Water-soluble proteome of untreated human HaCaT keratinocytes after osmotic-shock lysis (1 to 290 of 871)

HaCaT cells are an immortalized line of human skin keratinocytes. These untreated cells served as controls in a study of exposure to sodium dodecyl sulfate, a common detergent in cosmetics and cleaning products. Cells were lysed in cold water with a reducing agent and a protease inhibitor, sonicated and cleared by centrifugation, and the soluble proteins were digested in solution with trypsin for LC-MS/MS.

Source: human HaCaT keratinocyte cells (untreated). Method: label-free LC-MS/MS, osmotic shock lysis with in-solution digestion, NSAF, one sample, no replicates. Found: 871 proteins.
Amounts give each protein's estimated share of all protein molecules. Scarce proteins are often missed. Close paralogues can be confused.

Symbol,Protein id,Description,Abundance (%)
H4C1,P62805,Histone H4,3.4
TMSB4X,P62328,Thymosin beta-4,2.6
H2BC12,O60814,Histone H2B type 1-K,1.5
PPIA,P62937,Peptidyl-prolyl cis-trans isomerase A,1.2
ACTB,A0A2R8Y793,"Actin, cytoplasmic 1 (Fragment) (A0A2R8Y793_HUMAN)",1
SFN,P31947,14-3-3 protein sigma,0.98
PTMA,B8ZZQ6,Prothymosin alpha (B8ZZQ6_HUMAN),0.94
TMSB10,P63313,Thymosin beta-10,0.89
ANXA2,H0YL33,Annexin (H0YL33_HUMAN),0.83
KRT19,P08727,"Keratin, type I cytoskeletal 19",0.76
H1-5,P16401,Histone H1.5,0.75
GAPDH,P04406,Glyceraldehyde-3-phosphate dehydrogenase,0.73
S100A10,P60903,Protein S100-A10,0.72
KRT5,P13647,"Keratin, type II cytoskeletal 5",0.71
ENO1,A0A2R8Y6G6,2-phospho-D-glycerate hydro-lyase (A0A2R8Y6G6_HUMAN),0.7
PKM,B4DNK4,Pyruvate kinase (B4DNK4_HUMAN),0.69
HSPE1,B8ZZL8,10 kDa chaperonin (B8ZZL8_HUMAN),0.69
RPLP2,P05387,Large ribosomal subunit protein P2,0.68
KRT7,P08729,"Keratin, type II cytoskeletal 7",0.67
TXN,P10599,Thioredoxin,0.64
PFN1,K7EJ44,Profilin (K7EJ44_HUMAN),0.62
KRT8,P05787,"Keratin, type II cytoskeletal 8",0.6
ANXA1,P04083,Annexin A1,0.6
S100A11,P31949,Protein S100-A11,0.6
A0A1W2PRP1,A0A1W2PRP1,"Keratin, type II cytoskeletal 7 (A0A1W2PRP1_HUMAN)",0.59
YWHAE,P62258,14-3-3 protein epsilon,0.59
HSPA8,A8K7Q2,Heat shock cognate 71 kDa protein (A8K7Q2_HUMAN),0.59
H3-3A,A0A590UJJ6,Histone H3 (A0A590UJJ6_HUMAN),0.57
H1-2,P16403,Histone H1.2,0.55
TUBB4B,P68371,Tubulin beta-4B chain,0.54
H2AC20,Q16777,Histone H2A type 2-C,0.54
RPS25,P62851,Small ribosomal subunit protein eS25,0.53
HMGB1,P09429,High mobility group protein B1,0.53
ADIRF,Q15847,Adipogenesis regulatory factor,0.52
HSPA1B,A0A0G2JIW1,Heat shock 70 kDa protein 1B (A0A0G2JIW1_HUMAN),0.52
HSP90AA1,P07900,Heat shock protein HSP 90-alpha,0.52
HSPB1,A0A6Q8PFK8,Heat shock protein beta-1 (A0A6Q8PFK8_HUMAN),0.51
KRT6A,P02538,"Keratin, type II cytoskeletal 6A",0.51
PRDX1,A0A0A0MSI0,Peroxiredoxin-1 (Fragment) (A0A0A0MSI0_HUMAN),0.5
TUBB,P07437,Tubulin beta chain,0.5
H2AJ,H0YFX9,Histone H2A (Fragment) (H0YFX9_HUMAN),0.49
TPI1,P60174,Triosephosphate isomerase,0.49
RPS19,M0QYF7,40S ribosomal protein S19 (Fragment) (M0QYF7_HUMAN),0.48
KRT13,P13646,"Keratin, type I cytoskeletal 13",0.47
SERPINB5,P36952,Serpin B5,0.46
TUBA1B,P68363,Tubulin alpha-1B chain,0.45
KRT14,P02533,"Keratin, type I cytoskeletal 14",0.45
HNRNPA2B1,A0A087WUI2,Heterogeneous nuclear ribonucleoproteins A2/B1 (A0A087WUI2_HUMAN),0.44
TUBB3,G3V4U2,Tubulin beta-3 chain (G3V4U2_HUMAN),0.42
H2BK1,A0A2R8Y619,Histone H2B type 2-K1,0.42
H1-4,P10412,Histone H1.4,0.42
ALDOA,H3BPS8,Fructose-bisphosphate aldolase (Fragment) (H3BPS8_HUMAN),0.41
TAGLN2,P37802,Transgelin-2,0.41
PDIA3,P30101,Protein disulfide-isomerase A3,0.41
GSTP1,P09211,Glutathione S-transferase P,0.41
LMNA,A0A6Q8PFJ0,Prelamin-A/C (A0A6Q8PFJ0_HUMAN),0.41
LDHA,P00338,L-lactate dehydrogenase A chain,0.39
HSP90AB1,P08238,Heat shock protein HSP 90-beta,0.39
SET,Q01105,Protein SET,0.38
HNRNPA1,A0A7I2V2L6,Helix-destabilizing protein (A0A7I2V2L6_HUMAN),0.38
S100A16,Q96FQ6,Protein S100-A16,0.38
HSPA5,A0A7P0TB36,78 kDa glucose-regulated protein (A0A7P0TB36_HUMAN),0.37
RPS18,P62269,Small ribosomal subunit protein uS13,0.37
MIF,P14174,Macrophage migration inhibitory factor,0.37
RPL23A,P62750,Large ribosomal subunit protein uL23,0.37
SUMO2,P61956,Small ubiquitin-related modifier 2,0.37
NACA,A0A7I2V2K5,Nascent polypeptide-associated complex subunit alpha (A0A7I2V2K5_HUMAN),0.36
H1-3,P16402,Histone H1.3,0.36
RPS8,P62241,Small ribosomal subunit protein eS8,0.35
EEF2,P13639,Elongation factor 2,0.35
EIF4A1,P60842,Eukaryotic initiation factor 4A-I,0.35
RPL5,A0A2R8Y6J3,60S ribosomal protein L5 (Fragment) (A0A2R8Y6J3_HUMAN),0.34
TBCA,E5RHG6,Tubulin-specific chaperone A (E5RHG6_HUMAN),0.33
RPL6,Q02878,Large ribosomal subunit protein eL6,0.32
HNRNPK,P61978,Heterogeneous nuclear ribonucleoprotein K,0.32
RPL26,P61254,Large ribosomal subunit protein uL24,0.32
TPM3,A0A087WWU8,Tropomyosin alpha-3 chain (A0A087WWU8_HUMAN),0.31
MYL6,F8W1R7,Myosin light polypeptide 6 (F8W1R7_HUMAN),0.31
CFL1,E9PK25,"Cofilin, non-muscle isoform (E9PK25_HUMAN)",0.3
TUBB4A,P04350,Tubulin beta-4A chain,0.3
YWHAZ,B0AZS6,14-3-3 protein zeta/delta (B0AZS6_HUMAN),0.3
H2AZ1,P0C0S5,Histone H2A.Z,0.3
EEF1A1,A0A087WVQ9,Elongation factor 1-alpha (A0A087WVQ9_HUMAN),0.3
H2BC11,P06899,Histone H2B type 1-J,0.3
RPS28,P62857,Small ribosomal subunit protein eS28,0.29
ATP5F1B,P06576,"ATP synthase F(1) complex subunit beta, mitochondrial",0.29
SETSIP,P0DME0,Protein SETSIP,0.28
H2AC4,P04908,Histone H2A type 1-B/E,0.28
RPL36,Q9Y3U8,Large ribosomal subunit protein eL36,0.28
RPS20,E5RIP1,40S ribosomal protein S20 (E5RIP1_HUMAN),0.28
RAC1,P63000,Ras-related C3 botulinum toxin substrate 1,0.27
MARCKS,P29966,Myristoylated alanine-rich C-kinase substrate,0.27
TALDO1,P37837,Transaldolase,0.26
PGAM1,P18669,Phosphoglycerate mutase 1,0.26
S100A14,Q9HCY8,Protein S100-A14,0.26
RPL27A,E9PJD9,60S ribosomal protein L27a (E9PJD9_HUMAN),0.26
RPS15A,H3BT37,40S ribosomal protein S15a (H3BT37_HUMAN),0.25
E7EQR4,E7EQR4,Ezrin (E7EQR4_HUMAN),0.25
H2AX,P16104,Histone H2AX,0.25
RPL14,E7EPB3,60S ribosomal protein L14 (E7EPB3_HUMAN),0.25
TUBA1C,F5H5D3,Tubulin alpha chain (F5H5D3_HUMAN),0.25
RPL11,P62913,Large ribosomal subunit protein uL5,0.25
HMGN2,P05204,Non-histone chromosomal protein HMG-17,0.24
SRSF3,A0A087X2D0,Serine/arginine-rich-splicing factor 3 (A0A087X2D0_HUMAN),0.24
ARHGDIA,J3KTF8,Rho GDP-dissociation inhibitor 1 (Fragment) (J3KTF8_HUMAN),0.24
EEF1G,P26641,Elongation factor 1-gamma,0.24
HSPD1,A0A7I2V2X6,60 kDa chaperonin (A0A7I2V2X6_HUMAN),0.24
F5GWP8,F5GWP8,"Keratin, type I cytoskeletal 17 (F5GWP8_HUMAN)",0.24
AHCY,P23526,Adenosylhomocysteinase,0.23
RPS3A,D6R9B6,40S ribosomal protein S3a (D6R9B6_HUMAN),0.23
RPL24,C9JNW5,60S ribosomal protein L24 (C9JNW5_HUMAN),0.23
PSME1,Q06323,Proteasome activator complex subunit 1,0.23
ACTA1,A0A804HKV3,"Actin, alpha skeletal muscle (A0A804HKV3_HUMAN)",0.23
PPIB,A0A7P0TB45,Peptidyl-prolyl cis-trans isomerase (A0A7P0TB45_HUMAN),0.22
YWHAB,P31946,14-3-3 protein beta/alpha,0.22
A0A0B4J1R6,A0A0B4J1R6,Transketolase (A0A0B4J1R6_HUMAN),0.22
ASS1,P00966,Argininosuccinate synthase,0.22
LGALS3,P17931,Galectin-3,0.21
KRT17,K7EPJ9,"Keratin, type I cytoskeletal 17 (Fragment) (K7EPJ9_HUMAN)",0.21
EEF1B2,P24534,Elongation factor 1-beta,0.21
S100A2,P29034,Protein S100-A2,0.21
MDH2,P40926,"Malate dehydrogenase, mitochondrial",0.21
CAV1,Q03135,Caveolin-1,0.21
RPL7,P18124,Large ribosomal subunit protein uL30,0.2
PRDX2,P32119,Peroxiredoxin-2,0.2
H1-0,P07305,Histone H1.0,0.2
NME1,P15531,Nucleoside diphosphate kinase A,0.2
TUBB8,A0A075B736,Tubulin beta chain (A0A075B736_HUMAN),0.2
ANXA5,E9PHT9,Annexin (E9PHT9_HUMAN),0.2
RPS3,E9PL09,40S ribosomal protein S3 (E9PL09_HUMAN),0.2
RPS13,J3KMX5,40S ribosomal protein S13 (J3KMX5_HUMAN),0.2
RPL30,A0A0B4J213,60S ribosomal protein L30 (A0A0B4J213_HUMAN),0.2
EIF5A2,C9J4W5,Eukaryotic translation initiation factor 5A (Fragment) (C9J4W5_HUMAN),0.19
YWHAG,P61981,14-3-3 protein gamma,0.19
HSP90AA5P,Q58FG0,Putative heat shock protein HSP 90-alpha A5,0.19
NPM1,A0A7I2V5J8,Nucleophosmin (A0A7I2V5J8_HUMAN),0.19
MYL12A,J3QRS3,Myosin regulatory light chain 12A (J3QRS3_HUMAN),0.19
LASP1,C9J9W2,LIM and SH3 domain protein 1 (Fragment) (C9J9W2_HUMAN),0.19
KRT4,P19013,"Keratin, type II cytoskeletal 4",0.19
PA2G4,Q9UQ80,Proliferation-associated protein 2G4,0.19
EIF5A,I3L397,Eukaryotic translation initiation factor 5A (Fragment) (I3L397_HUMAN),0.19
EIF6,B7ZBH1,Eukaryotic translation initiation factor 6 (Fragment) (B7ZBH1_HUMAN),0.19
KRT75,O95678,"Keratin, type II cytoskeletal 75",0.19
TXNDC17,I3L2R6,Thioredoxin domain-containing protein 17 (I3L2R6_HUMAN),0.18
CAPRIN1,E9PLA9,Caprin-1 (Fragment) (E9PLA9_HUMAN),0.18
NME2,P22392,Nucleoside diphosphate kinase B,0.18
ERH,P84090,Enhancer of rudimentary homolog,0.18
ATP5F1A,K7EK77,"ATP synthase subunit alpha, mitochondrial (Fragment) (K7EK77_HUMAN)",0.18
RPS21,P63220,Small ribosomal subunit protein eS21,0.18
FAU,E9PR30,40S ribosomal protein S30 (E9PR30_HUMAN),0.18
PHB1,C9JZ20,Prohibitin (C9JZ20_HUMAN),0.18
TUBA4B,Q9H853,Tubulin-like protein alpha-4B,0.17
TPM2,A7XZE4,Beta tropomyosin isoform (A7XZE4_HUMAN),0.17
EIF4A2,E7EQG2,RNA helicase (E7EQG2_HUMAN),0.17
HNRNPAB,D6R9P3,Heterogeneous nuclear ribonucleoprotein A/B (D6R9P3_HUMAN),0.17
RPSA,A0A0C4DG17,40S ribosomal protein SA (A0A0C4DG17_HUMAN),0.17
RPS14,A0A2R8Y811,40S ribosomal protein S14 (Fragment) (A0A2R8Y811_HUMAN),0.17
PGK1,P00558,Phosphoglycerate kinase 1,0.17
TUBA4A,P68366,Tubulin alpha-4A chain,0.17
TPT1,A0A0B4J2C3,Translationally-controlled tumor protein (A0A0B4J2C3_HUMAN),0.16
A0A0B4J269,A0A0B4J269,G_PROTEIN_RECEP_F1_2 domain-containing protein (A0A0B4J269_HUMAN),0.16
RPL12,P30050,Large ribosomal subunit protein uL11,0.16
SRSF1,J3KTL2,Serine/arginine-rich splicing factor 1 (J3KTL2_HUMAN),0.16
CA2,P00918,Carbonic anhydrase 2,0.16
K7EKS7,K7EKS7,Large ribosomal subunit protein eL22,0.16
MSN,P26038,Moesin,0.16
JPT1,J3KSH8,Jupiter microtubule-associated homolog 1 (Fragment) (J3KSH8_HUMAN),0.16
PDLIM1,O00151,PDZ and LIM domain protein 1,0.16
TPM4,A0A2R8Y5V9,Tropomyosin alpha-4 chain (A0A2R8Y5V9_HUMAN),0.16
RPL23,B9ZVP7,60S ribosomal protein L23 (B9ZVP7_HUMAN),0.15
RPS12,P25398,Small ribosomal subunit protein eS12,0.15
SLC25A5,P05141,ADP/ATP translocase 2,0.15
RAN,B5MDF5,GTP-binding nuclear protein Ran (B5MDF5_HUMAN),0.15
S100A6,P06703,Protein S100-A6,0.15
AK2,A0A5K1VW67,Nucleoside-diphosphate kinase (A0A5K1VW67_HUMAN),0.15
NQO1,B4DLR8,NAD(P)H dehydrogenase [quinone] 1 (B4DLR8_HUMAN),0.15
DDT,J3KQ18,D-dopachrome decarboxylase (J3KQ18_HUMAN),0.15
RPS11,M0QZC5,40S ribosomal protein S11 (M0QZC5_HUMAN),0.15
A0A0A0MSQ0,A0A0A0MSQ0,Plastin-3 (A0A0A0MSQ0_HUMAN),0.15
PLS3,P13797,Plastin-3,0.15
DDX39B,A0A140T9X3,Spliceosome RNA helicase DDX39B (Fragment) (A0A140T9X3_HUMAN),0.15
RPL10A,P62906,Large ribosomal subunit protein uL1,0.15
TUBB8B,A6NNZ2,Tubulin beta 8B,0.15
RAC3,J3KSC4,Ras-related C3 botulinum toxin substrate 3 (Fragment) (J3KSC4_HUMAN),0.15
B2R5W2,B2R5W2,Heterogeneous nuclear ribonucleoproteins C1/C2 (B2R5W2_HUMAN),0.15
RPL10,F8W7C6,60S ribosomal protein L10 (F8W7C6_HUMAN),0.15
PRKCSH,K7ELL7,Glucosidase 2 subunit beta (K7ELL7_HUMAN),0.15
PCBP1,Q15365,Poly(rC)-binding protein 1,0.15
RPL17,A0A087WXM6,60S ribosomal protein L17 (Fragment) (A0A087WXM6_HUMAN),0.14
CD59,A0A2U3TZL5,CD59 glycoprotein (Fragment) (A0A2U3TZL5_HUMAN),0.14
RPL13,P26373,Large ribosomal subunit protein eL13,0.14
ACTN4,O43707,Alpha-actinin-4,0.14
HNRNPD,H0Y8G5,Heterogeneous nuclear ribonucleoprotein D0 (Fragment) (H0Y8G5_HUMAN),0.14
KRT18,F8VZY9,"Keratin, type I cytoskeletal 18 (F8VZY9_HUMAN)",0.14
CALR,A0A7P0T861,Calreticulin (A0A7P0T861_HUMAN),0.14
CAVIN1,Q6NZI2,Caveolae-associated protein 1,0.14
ATP5MG,E9PN17,"ATP synthase subunit g, mitochondrial (E9PN17_HUMAN)",0.14
YWHAQ,P27348,14-3-3 protein theta,0.14
JUP,P14923,Junction plakoglobin,0.14
SERPINB2,P05120,Plasminogen activator inhibitor 2,0.14
A0A0A0MTI5,A0A0A0MTI5,Acyl-CoA-binding protein (A0A0A0MTI5_HUMAN),0.14
HNRNPU,A0A1W2PPS1,Heterogeneous nuclear ribonucleoprotein U (A0A1W2PPS1_HUMAN),0.14
HSPA1L,P34931,Heat shock 70 kDa protein 1-like,0.14
YWHAH,Q04917,14-3-3 protein eta,0.14
STIP1,P31948,Stress-induced-phosphoprotein 1,0.14
ATP5F1D,P30049,"ATP synthase F(1) complex subunit delta, mitochondrial",0.14
MYH9,P35579,Myosin-9,0.14
KRT16,K7ENW6,"Keratin, type I cytoskeletal 16 (Fragment) (K7ENW6_HUMAN)",0.14
HDGF,P51858,Hepatoma-derived growth factor,0.13
COX5A,H3BRM5,Cytochrome c oxidase polypeptide Va (H3BRM5_HUMAN),0.13
SFPQ,P23246,"Splicing factor, proline- and glutamine-rich",0.13
HSP90AB2P,Q58FF8,Putative heat shock protein HSP 90-beta 2,0.13
HMGB2,P26583,High mobility group protein B2,0.13
SCGB1A1,E9PN95,Secretoglobin family 1A member 1 (E9PN95_HUMAN),0.13
A0A1W2PQM2,A0A1W2PQM2,Tubulin alpha-1C chain (A0A1W2PQM2_HUMAN),0.13
RPS4X,P62701,"Small ribosomal subunit protein eS4, X isoform",0.13
CAPZB,B1AK88,F-actin-capping protein subunit beta (B1AK88_HUMAN),0.13
STMN1,A2A2D0,Stathmin (Fragment) (A2A2D0_HUMAN),0.13
GSTO1,P78417,Glutathione S-transferase omega-1,0.13
RAD23B,P54727,UV excision repair protein RAD23 homolog B,0.13
COTL1,H3BT58,Coactosin-like protein (H3BT58_HUMAN),0.12
C9JDM3,C9JDM3,Ran-specific GTPase-activating protein (Fragment) (C9JDM3_HUMAN),0.12
RPL27,K7ELC7,60S ribosomal protein L27 (Fragment) (K7ELC7_HUMAN),0.12
RPS5,M0R0F0,40S ribosomal protein S5 (Fragment) (M0R0F0_HUMAN),0.12
NCL,A0A7I2V3F3,Nucleolin (A0A7I2V3F3_HUMAN),0.12
CLIC1,O00299,Chloride intracellular channel protein 1,0.12
MAGOHB,F5H6N1,Protein mago nashi homolog 2 (F5H6N1_HUMAN),0.12
RPL15,A0A2R8YEM3,Ribosomal protein L15 (Fragment) (A0A2R8YEM3_HUMAN),0.12
CRIP1,P50238,Cysteine-rich protein 1,0.12
HNRNPA3,A0A7I2V2R3,Heterogeneous nuclear ribonucleoprotein A3 (A0A7I2V2R3_HUMAN),0.12
SNRPA1,H0YLR3,U2 small nuclear ribonucleoprotein A' (Fragment) (H0YLR3_HUMAN),0.12
RPS27,P42677,Small ribosomal subunit protein eS27,0.12
RPLP0,F8VQY6,60S acidic ribosomal protein P0 (F8VQY6_HUMAN),0.12
ATP5PO,P48047,"ATP synthase peripheral stalk subunit OSCP, mitochondrial",0.12
TRIM29,Q14134,Tripartite motif-containing protein 29,0.11
NDUFA4,O00483,Cytochrome c oxidase subunit NDUFA4,0.11
SRP14,H0YLA2,Signal recognition particle 14 kDa protein (H0YLA2_HUMAN),0.11
RPL18,F8VUA6,60S ribosomal protein L18 (Fragment) (F8VUA6_HUMAN),0.11
PHB,C9JW96,Prohibitin (Fragment) (C9JW96_HUMAN),0.11
H1-1,Q02539,Histone H1.1,0.11
HSPA9,A0A7I2V2G2,75 kDa glucose-regulated protein (A0A7I2V2G2_HUMAN),0.11
RAC2,B1AH77,Ras-related C3 botulinum toxin substrate 2 (B1AH77_HUMAN),0.11
HSP90AA4P,Q58FG1,Putative heat shock protein HSP 90-alpha A4,0.11
IPO5,A0A0D9SG25,Importin-5 (A0A0D9SG25_HUMAN),0.11
G3BP1,A0A7I2V2V1,Ras GTPase-activating protein-binding protein 1 (Fragment) (A0A7I2V2V1_HUMAN),0.11
SH3BGRL3,Q5T123,SH3 domain-binding glutamic acid-rich-like protein 3 (Q5T123_HUMAN),0.11
PRDX6,P30041,Peroxiredoxin-6,0.11
RPL7A,P62424,Large ribosomal subunit protein eL8,0.1
FSCN1,Q16658,Fascin,0.1
RAB1A,E7END7,Ras-related protein Rab-1A (E7END7_HUMAN),0.1
PRDX5,P30044,"Peroxiredoxin-5, mitochondrial",0.1
RPS4Y1,C9JEH7,"40S ribosomal protein S4, Y isoform 1 (Fragment) (C9JEH7_HUMAN)",0.1
ILF3,Q12906,Interleukin enhancer-binding factor 3,0.1
RCN1,Q15293,Reticulocalbin-1,0.1
RPS9,B5MCT8,40S ribosomal protein S9 (B5MCT8_HUMAN),0.1
COX4I1,H3BN72,Cytochrome c oxidase subunit 4 (H3BN72_HUMAN),0.1
DUT,H0YKC5,Deoxyuridine 5'-triphosphate nucleotidohydrolase (Fragment) (H0YKC5_HUMAN),0.1
RPL9,A0A2R8Y5Y7,60S ribosomal protein L9 (A0A2R8Y5Y7_HUMAN),0.098
RPS6,A2A3R5,40S ribosomal protein S6 (A2A3R5_HUMAN),0.098
RHOA,P61586,Transforming protein RhoA,0.098
SRP9,E9PE20,Signal recognition particle 9 kDa protein (E9PE20_HUMAN),0.097
RPL35,F2Z388,60S ribosomal protein L35 (F2Z388_HUMAN),0.097
RPL13A,A0A7I2V2L9,60S ribosomal protein L13a (A0A7I2V2L9_HUMAN),0.097
DDX17,A0A1X7SBZ2,RNA helicase (A0A1X7SBZ2_HUMAN),0.096
CHORDC1,E9PPQ5,Cysteine and histidine-rich domain-containing protein 1 (E9PPQ5_HUMAN),0.095
RPS23,P62266,Small ribosomal subunit protein uS12,0.095
PPA1,Q15181,Inorganic pyrophosphatase,0.094
ATP5PB,P24539,"ATP synthase peripheral stalk subunit b, mitochondrial",0.094
RPN1,F8WF32,Dolichyl-diphosphooligosaccharide--protein glycosyltransferase subunit 1 (F8WF32_HUMAN),0.094
HSP90B1,A0A087WT78,Endoplasmin (A0A087WT78_HUMAN),0.093
DSTN,F6RFD5,Actin-depolymerizing factor (F6RFD5_HUMAN),0.093
A0A087X0X3,A0A087X0X3,Heterogeneous nuclear ribonucleoprotein M (A0A087X0X3_HUMAN),0.093
RAB1B,E9PLD0,Ras-related protein Rab-1B (E9PLD0_HUMAN),0.092
SRSF2,J3KP15,Serine/arginine-rich splicing factor 2 (Fragment) (J3KP15_HUMAN),0.092
PPA2,D6RGI1,Inorganic diphosphatase (Fragment) (D6RGI1_HUMAN),0.092
RPS17,A0A075B716,40S ribosomal protein S17 (A0A075B716_HUMAN),0.091
MACROH2A1,D6RCF2,Histone H2A (D6RCF2_HUMAN),0.091
GSTK1,Q9Y2Q3,Glutathione S-transferase kappa 1,0.09
SEC61B,P60468,Protein transport protein Sec61 subunit beta,0.09
EDF1,O60869,Endothelial differentiation-related factor 1,0.09
ST13,F6VDH7,Hsc70-interacting protein (Fragment) (F6VDH7_HUMAN),0.089
PEBP1,P30086,Phosphatidylethanolamine-binding protein 1,0.089
A0A0J9YW13,A0A0J9YW13,RNA-binding protein 8A (Fragment) (A0A0J9YW13_HUMAN),0.089
LDHB,A0A5F9ZHM4,L-lactate dehydrogenase (A0A5F9ZHM4_HUMAN),0.089
RPS16,M0R210,40S ribosomal protein S16 (M0R210_HUMAN),0.089
IVL,P07476,Involucrin,0.088
FKBP1A,A0A087WZM5,Peptidylprolyl isomerase (A0A087WZM5_HUMAN),0.088
CACYBP,Q9HB71,Calcyclin-binding protein,0.087
HDGFL3,H3BPQ6,Hepatoma-derived growth factor-related protein 3 (H3BPQ6_HUMAN),0.087
KRT2,P35908,"Keratin, type II cytoskeletal 2 epidermal",0.087

Histones H4 and H2B lead the list, followed by small abundant cytosolic proteins, including thymosin beta-4 and beta-10, cyclophilin A, profilin, thioredoxin and 14-3-3 sigma, along with glycolytic enzymes (GAPDH, enolase, pyruvate kinase, triosephosphate isomerase) and heat-shock chaperones. This reflects a detergent-free water extract that favours soluble proteins over membrane ones. The keratinocyte keratins KRT5, KRT14 and KRT6A are present. However, the simple-epithelial keratins KRT19, KRT7 and KRT8 rank as high or higher, with KRT19 above both KRT5 and KRT14, so this profile departs from that of epidermal keratinocytes.